# COL25A1 (Collagen alpha-1(XXV) chain), Homo sapiens [Q9BXS0]

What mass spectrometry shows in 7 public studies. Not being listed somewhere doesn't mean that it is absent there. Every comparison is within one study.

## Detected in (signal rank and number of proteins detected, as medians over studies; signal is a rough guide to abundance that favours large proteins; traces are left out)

• saliva  no. 430 of 820 (1 study)
• hippocampus  no. 2400 of 4200 (1 study)
• iPSC-derived cardiomyocytes  no. 3500 of 6000 (1 study)

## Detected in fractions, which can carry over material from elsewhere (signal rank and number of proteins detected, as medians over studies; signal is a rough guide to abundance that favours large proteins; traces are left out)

• frontal cortex, sarkosyl-insoluble fraction  no. 82 of 2100 (1 study)

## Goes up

• angular gyrus of human brain, sarkosyl-insoluble fraction | Alzheimer's disease vs age-matched controls | 4.1× (n=44)
• conditioned medium of human LX-2 hepatic stellate cell line | TGF-β1 vs untreated | 1.8× (n=4)
• post-mortem middle temporal lobe grey matter from human donors | late-onset Alzheimer's disease vs age-matched cognitively unimpaired older controls | 5.5× (n=31)